# Trypanosoma cruzi C4B63_128g42, Putative paraflagellar rod component par4

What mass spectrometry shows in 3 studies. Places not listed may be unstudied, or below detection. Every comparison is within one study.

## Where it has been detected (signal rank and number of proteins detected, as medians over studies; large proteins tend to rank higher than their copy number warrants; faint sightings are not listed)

* cultured cells — no. 300 of 3200 (1 study)
* cultured cells (Trypanosoma cruzi with Rattus norvegicus) — no. 440 of 3100 (1 study)
* trypomastigotes — no. 560 of 2300 (1 study)

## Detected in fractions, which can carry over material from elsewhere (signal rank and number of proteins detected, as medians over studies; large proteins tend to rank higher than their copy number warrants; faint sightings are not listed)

* cultured cells, soluble fraction — no. 310 of 2000 (1 study)

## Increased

* metacyclic trypomastigotes vs epimastigotes [Trypanosoma cruzi Sylvio X10 metacyclic trypomastigotes purified from culture vs Trypanosoma cruzi Sylvio X10 epimastigotes from axenic culture]: 3x (n=4)
* cell-derived trypomastigotes vs epimastigotes [Trypanosoma cruzi Sylvio X10 cell culture-derived trypomastigotes from infected H9-C2 cardiomyocyte cultures vs Trypanosoma cruzi Sylvio X10 epimastigotes from axenic culture]: 1.8x (n=4)